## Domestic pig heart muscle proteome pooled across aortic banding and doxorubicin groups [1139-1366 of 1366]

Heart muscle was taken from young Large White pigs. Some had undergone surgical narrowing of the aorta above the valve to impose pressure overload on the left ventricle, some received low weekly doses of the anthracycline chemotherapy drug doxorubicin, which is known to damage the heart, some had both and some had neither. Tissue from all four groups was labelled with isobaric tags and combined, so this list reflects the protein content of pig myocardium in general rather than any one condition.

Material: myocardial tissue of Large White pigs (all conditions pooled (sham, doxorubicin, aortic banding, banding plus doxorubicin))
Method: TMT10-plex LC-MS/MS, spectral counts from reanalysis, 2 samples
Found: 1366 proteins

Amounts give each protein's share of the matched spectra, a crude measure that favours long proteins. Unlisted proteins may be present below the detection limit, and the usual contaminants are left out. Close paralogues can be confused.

gene_or_accession	protein_name	amount (ppm)	seen_in
RPS11	Small ribosomal subunit protein uS17	57	2/2
PRMT5	Protein arginine N-methyltransferase 5	57	2/2
SIRT3	Sirtuin 3	57	2/2
OPLAH	5-oxoprolinase, ATP-hydrolysing	57	2/2
SUN2	Sad1 and UNC84 domain containing 2	57	2/2
SRSF1	Serine/arginine-rich splicing factor 1	57	2/2
CTSC	Dipeptidyl peptidase 1	57	2/2
RPS9	Small ribosomal subunit protein uS4	57	2/2
SQOR	Sulfide:quinone oxidoreductase, mitochondrial	57	2/2
RPIA	Ribose-5-phosphate isomerase	57	2/2
LGMN	Legumain	57	2/2
CACYBP	Calcyclin-binding protein	57	2/2
SPEG	non-specific serine/threonine protein kinase	57	2/2
A0A8D1S4H1	Coronin	57	2/2
RPS15A	40S ribosomal protein S15a	57	2/2
BDH2	Dehydrogenase/reductase SDR family member 6	57	2/2
A0A8D1IF35	ATPase family AAA domain containing 3A	57	2/2
SERPINF1	Serpin family F member 1	57	2/2
RAC2	small monomeric GTPase	57	2/2
PLEKHA7	Pleckstrin homology domain-containing family A member 7	57	2/2
COPS5	COP9 signalosome complex subunit 5	57	2/2
FDXR	NADPH:adrenodoxin oxidoreductase, mitochondrial	57	2/2
TIMM21	Mitochondrial import inner membrane translocase subunit Tim21	57	2/2
A0A480LZC2	Small ribosomal subunit protein uS11	57	2/2
SBDS	Ribosome maturation protein SBDS	57	2/2
AP2M1	AP-2 complex subunit mu	57	2/2
TOR1AIP1	Torsin-1A-interacting protein 1	57	2/2
ABCB8	Mitochondrial potassium channel ATP-binding subunit	57	2/2
A0A8D0U1Y7	Serpin domain-containing protein	57	2/2
DDOST	Dolichyl-diphosphooligosaccharide--protein glycosyltransferase 48 kDa subunit	57	2/2
CSE1L	Exportin-2	57	2/2
AKAP12	A-kinase anchoring protein 12	57	2/2
RDH11	Retinol dehydrogenase 11	57	2/2
EIF4G2	Eukaryotic translation initiation factor 4 gamma 2	57	2/2
FBLN5	Fibulin-5	57	2/2
ENDOG	Endonuclease	57	2/2
YKT6	Synaptobrevin homolog YKT6	57	2/2
DRG1	Developmentally-regulated GTP-binding protein 1	57	2/2
COASY	Bifunctional coenzyme A synthase	57	2/2
PGM3	Phosphoacetylglucosamine mutase	57	2/2
A0A8D0MX29	ubiquitinyl hydrolase 1	57	2/2
A0A8D1VQF9	Prosaposin	57	2/2
C4H8orf82	Uncharacterized protein	57	2/2
MRPS9	Small ribosomal subunit protein uS9m	57	2/2
DENR	Density-regulated protein	57	2/2
STRAP	Serine-threonine kinase receptor-associated protein	57	2/2
PLN	Phospholamban	57	2/2
A0A8D1NI42	CD99 antigen	57	2/2
RPL15	Large ribosomal subunit protein eL15	57	2/2
ARF6	ADP-ribosylation factor 6	57	2/2
VWF	von Willebrand factor	57	2/2
A0A480JQU4	2-hydroxyacyl-CoA lyase 2	57	2/2
A0A4X1W4Q2	Persulfide dioxygenase ETHE1, mitochondrial	57	2/2
ISCA2	Iron-sulfur cluster assembly 2 homolog, mitochondrial	57	2/2
A0A8D0UD26	14-3-3 domain-containing protein	57	2/2
A0A8D1P2X3	Amine oxidase	57	2/2
G3BP1	Ras GTPase-activating protein-binding protein 1	57	2/2
HOMER1	Homer protein homolog 1	57	2/2
A0A8D1SJT0	Ankyrin-1	57	2/2
A0A8D0SYT6	Large ribosomal subunit protein bL12m	57	2/2
ANP32A	Acidic leucine-rich nuclear phosphoprotein 32 family member	57	2/2
PLS3	Plastin-3	57	2/2
LOC100525876	von Willebrand factor A domain containing 1	57	2/2
A0A8D1J6F0	NADH dehydrogenase [ubiquinone] 1 beta subcomplex subunit 1	57	2/2
PSMD13	26S proteasome non-ATPase regulatory subunit 13	57	2/2
FARSA	Phenylalanine--tRNA ligase alpha subunit	57	2/2
GPS1	G protein pathway suppressor 1	57	2/2
CZIB	CXXC motif containing zinc binding protein	57	2/2
WASHC4	WASH complex subunit 4	57	2/2
NPG2	Protegrin-2	57	2/2
RPL10A	Large ribosomal subunit protein uL1	57	2/2
GALM	Galactose mutarotase	57	2/2
OPTN	Optineurin	57	2/2
RPS13	Small ribosomal subunit protein uS15	57	2/2
PEPD	Xaa-Pro dipeptidase	57	2/2
GRHPR	Glyoxylate reductase/hydroxypyruvate reductase	57	2/2
QARS1	Glutamine--tRNA ligase	57	2/2
A0A8D1C1L5	PWWP domain-containing protein	57	2/2
VAT1	Synaptic vesicle membrane protein VAT-1 homolog	57	2/2
A0A8D0ZX74	FAD/NAD(P)-binding domain-containing protein	57	2/2
RAC1	small monomeric GTPase	57	2/2
A0A8D0Y5D4	J domain-containing protein	57	2/2
NDUFS6	NADH dehydrogenase [ubiquinone] iron-sulfur protein 6, mitochondrial	57	2/2
PGLS	6-phosphogluconolactonase	57	2/2
EWSR1	RNA-binding protein EWS	57	2/2
COX15	Cytochrome c oxidase assembly homolog COX15	57	2/2
RAB6A	Ras-related protein Rab-6B	57	1/2
A0A8D1IJN6	Serine protease HTRA2, mitochondrial	57	1/2
FKBP5	peptidylprolyl isomerase	43	1/2
MLYCD	Malonyl-CoA decarboxylase, mitochondrial	43	1/2
PCP4	Purkinje cell protein 4	43	1/2
HNRNPL	Heteroous nuclear ribonucleoprotein L	43	1/2
ALYREF	Aly/REF export factor	43	2/2
NDRG4	NDRG family member 4	43	2/2
PRKCSH	PRKCSH beta subunit of glucosidase II	43	2/2
TXNDC5	Thioredoxin domain-containing protein 5	43	2/2
VBP1	Prefoldin subunit 3	43	2/2
SRSF3	Serine/arginine-rich splicing factor 3	43	2/2
SLA-DRA	MHC class II DR-alpha	43	2/2
EIF4E	Eukaryotic translation initiation factor 4E	43	2/2
CAAP1	Phospholipase A-2-activating protein	43	2/2
LRRC59	Leucine rich repeat containing 59	43	2/2
MTDH	Metadherin	43	2/2
VPS36	Vacuolar protein-sorting-associated protein 36	43	2/2
COPA	Coatomer subunit alpha	43	2/2
TWF2	Twinfilin actin binding protein 2	43	2/2
A0A4X1VY39	Histone-binding protein RBBP4-like N-terminal domain-containing protein	43	2/2
PSMD4	26S proteasome non-ATPase regulatory subunit 4	43	2/2
MAP2K2	Dual specificity mitogen-activated protein kinase kinase 2	43	2/2
RBPMS	RNA binding protein, mRNA processing factor	43	2/2
NDUFAF5	Arginine-hydroxylase NDUFAF5, mitochondrial	43	2/2
A0A4X1TLC1	Serine/threonine-protein phosphatase 2A activator	43	2/2
A0A8D1BL34	NSF attachment protein alpha	43	2/2
A0A8D1FWI8	Cell surface glycoprotein MUC18	43	2/2
F1RGI2	Platelet-activating factor acetylhydrolase IB subunit alpha1	43	2/2
LOC100154081	NIPSNAP domain-containing protein	43	2/2
UTRN	Utrophin	43	2/2
TBRG4	FAST kinase domain-containing protein 4	43	2/2
UCHL1	Ubiquitin carboxyl-terminal hydrolase isozyme L1	43	2/2
QKI	KH domain-containing RNA-binding protein QKI	43	2/2
RPL27	Large ribosomal subunit protein eL27	43	2/2
ABLIM2	Actin-binding LIM protein 2	43	2/2
DNPEP	Aspartyl aminopeptidase	43	2/2
KARS1	Lysine--tRNA ligase	43	2/2
RPL17	Large ribosomal subunit protein uL22	43	2/2
A0A8D1GC64	Acireductone dioxygenase	43	2/2
TXNDC12	Thioredoxin domain-containing protein 12	43	2/2
OTUB1	ubiquitinyl hydrolase 1	43	2/2
ELAVL1	ELAV-like protein	43	2/2
MAP3K20	Mitogen-activated protein kinase kinase kinase 20	43	2/2
A0A8D1MQP2	Large ribosomal subunit protein uL13	43	2/2
COX7A2L	Cytochrome c oxidase subunit 7A2-like, mitochondrial	43	2/2
MRPS17	Small ribosomal subunit protein uS17m	43	2/2
COX7A2	Cytochrome c oxidase subunit 7A2, mitochondrial	43	2/2
NUDT3	Small ribosomal subunit protein eS10	43	2/2
A0A8D0HK48	Sorcin	43	2/2
PRPH	Peripherin	43	2/2
A0A8D0ZSF0	Ferritin	43	2/2
MYBBP1A	MYB binding protein 1a	43	2/2
ANK2	Ankyrin 2	43	2/2
PSMA6	Mitochondrial ribonuclease P catalytic subunit	43	2/2
A0A480VBU8	Spectrin beta chain	43	2/2
RDH14	Retinol dehydrogenase 14	43	2/2
KPNA4	Importin subunit alpha	43	2/2
AUH	AU RNA binding methylglutaconyl-CoA hydratase	43	2/2
ARCN1	Coatomer subunit delta	43	2/2
EIF5	Eukaryotic translation initiation factor 5	43	2/2
A0A480V7Y8	Multimerin-2	43	2/2
LOC100515118	Polysaccharide biosynthesis domain containing 1	43	2/2
ACAD10	Acyl-CoA dehydrogenase family member 10	43	2/2
SGTA	Small glutamine-rich tetratricopeptide repeat-containing protein alpha	43	2/2
USP14	Ubiquitin carboxyl-terminal hydrolase	43	2/2
C14H1orf198	Chromosome 14 C1orf198 homolog	43	2/2
FARSB	Phenylalanine--tRNA ligase beta subunit	43	2/2
AAK1	AP2-associated protein kinase 1	43	2/2
MRPS34	Mitochondrial ribosomal protein S34	43	2/2
COL4A2	Collagen type IV alpha 2 chain	43	2/2
A0A480PLR1	EF-hand domain-containing protein D2	43	2/2
UBXN4	UBX domain-containing protein 4	43	2/2
DDX39B	Spliceosome RNA helicase DDX39B	43	2/2
STRN	Striatin	43	2/2
A0A8D1LKY7	Methyltransferase type 11 domain-containing protein	43	2/2
POPDC2	Popeye domain containing 2	43	2/2
TFG	Trafficking from ER to golgi regulator	43	2/2
A0A8D1SD30	Thioredoxin, mitochondrial	43	2/2
TKFC	Triokinase/FMN cyclase	43	2/2
A0A8D0VDE0	Thimet oligopeptidase	43	2/2
ITIH2	Inter-alpha-trypsin inhibitor heavy chain H2	43	2/2
OXSM	3-oxoacyl-[acyl-carrier-protein] synthase, mitochondrial	43	2/2
TBCB	Tubulin-folding cofactor B	43	2/2
ARPC4	Actin-related protein 2/3 complex subunit 4	43	2/2
GJA1	Gap junction alpha-1 protein	43	2/2
GARS1	Glycine--tRNA ligase	43	2/2
FMC1	Protein FMC1 homolog	43	2/2
A0A8D1SF70	Actin-related protein 2	43	2/2
A0A8D1TFF7	KH domain-containing, RNA-binding, signal transduction-associated protein 1	43	2/2
RPS25	40S ribosomal protein S25	43	2/2
PSMD8	26S proteasome non-ATPase regulatory subunit 8	43	2/2
SNRPE	Small nuclear ribonucleoprotein E	43	2/2
A0A8D1GAX4	Charged multivesicular body protein 5	43	2/2
CUL5	Cullin-5	43	2/2
PFDN2	Prefoldin subunit 2	43	2/2
A0A8D1Y5F6	Tumor susceptibility gene 101 protein	43	2/2
COPS2	COP9 signalosome complex subunit 2	43	2/2
C10orf71	Chromosome 10 open reading frame 71	43	2/2
LMAN2	Lectin, mannose binding 2	43	2/2
GLRX3	Glutaredoxin 3	43	2/2
MYADM	Myeloid associated differentiation marker	43	2/2
PSMB5	Proteasome subunit beta	43	2/2
RALB	small monomeric GTPase	43	2/2
SLC25A10	Mitochondrial dicarboxylate carrier	43	2/2
NUDT19	Acyl-coenzyme A diphosphatase NUDT19	43	2/2
A0A480N385	Haloacid dehalogenase-like hydrolase domain-containing protein 2	43	2/2
NAPG	Gamma-soluble NSF attachment protein	43	2/2
MOBKL3	MOB-like protein phocein	43	2/2
MESD	LRP chaperone MESD	43	2/2
EIF2S2	Eukaryotic translation initiation factor 2 subunit 2	43	2/2
IAH1	Isoamyl acetate-hydrolyzing esterase 1 homolog	43	2/2
CCDC124	Coiled-coil domain containing 124	43	2/2
SWAP70	Switch-associated protein 70	43	2/2
A0A480TYG6	Adenine phosphoribosyltransferase	43	2/2
A0A480VYA5	ADP-ribose pyrophosphatase, mitochondrial	43	2/2
PSMD12	26S proteasome non-ATPase regulatory subunit 12	43	2/2
PPP1R14C	Protein phosphatase 1 regulatory subunit 14	43	2/2
RPL3L	Ribosomal protein L3 like	43	2/2
DDRGK1	DDRGK domain-containing protein 1	43	2/2
SIRPA	Signal regulatory protein alpha	43	2/2
UBA3	NEDD8-activating enzyme E1 catalytic subunit	43	2/2
DST	Dystonin	43	2/2
TGFB1I1	Transforming growth factor beta 1 induced transcript 1	43	2/2
A0A8D0K896	NAD kinase 2, mitochondrial	43	2/2
PSPC1	Paraspeckle component 1	43	2/2
RAB18	Ras-related protein Rab-18	43	2/2
DNM2	Dynamin-2	43	2/2
STT3B	Dolichyl-diphosphooligosaccharide--protein glycosyltransferase subunit STT3B	43	2/2
HUWE1	E3 ubiquitin-protein ligase HUWE1	43	2/2
ATP6V0D1	V-type proton ATPase subunit d 1	43	2/2
SLC4A1	Anion exchange protein	43	2/2
A0A8D1M8H8	3-hydroxyisobutyryl-CoA hydrolase	43	2/2
IST1	IST1 homolog	43	2/2
MRPS22	Mitochondrial ribosomal protein S22	43	1/2
LRRFIP2	Leucine-rich repeat flightless-interacting protein 2	43	1/2
RPL36	60S ribosomal protein L36	43	1/2
SUGT1	Protein SGT1 homolog	43	1/2
NDUFA10	NADH dehydrogenase [ubiquinone] 1 alpha subcomplex subunit 10, mitochondrial	43	1/2
A0A480Q1V6	glutathione transferase	43	1/2
A0A4X1SGG2	Actin beta like 2	43	1/2
GANAB	Neutral alpha-glucosidase AB	43	1/2